== Macaca fascicularis F-actin-capping protein subunit beta (CAPZB) ==

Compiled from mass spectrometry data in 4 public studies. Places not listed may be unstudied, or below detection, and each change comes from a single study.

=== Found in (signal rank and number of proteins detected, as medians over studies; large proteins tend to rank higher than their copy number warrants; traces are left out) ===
* cerebral cortex; rank 280 of 5300 (1 study)
* spinal cord; rank 280 of 5200 (1 study)
* sperm; rank 450 of 1500 (1 study)
* liver; rank 810 of 4300 (1 study)

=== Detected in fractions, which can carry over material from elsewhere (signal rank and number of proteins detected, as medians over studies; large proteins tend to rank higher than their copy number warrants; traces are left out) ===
* cerebral cortex, synaptosomes; rank 160 of 7900 (1 study)